== Signal recognition particle subunit SRP72 (5578008) in Aedes aegypti ==

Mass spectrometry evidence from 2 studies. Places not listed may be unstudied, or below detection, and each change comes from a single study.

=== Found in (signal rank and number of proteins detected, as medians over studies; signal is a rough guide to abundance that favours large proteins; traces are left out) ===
  testis (Aedes aegypti with Wolbachia pipientis) | no. 870 of 2400 (1 study)
  Aag-2 cells | no. 880 of 1400 (1 study)

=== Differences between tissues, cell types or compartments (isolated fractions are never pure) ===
  Aedes aegypti | early embryo vs testis | quantified only in testis (n=3)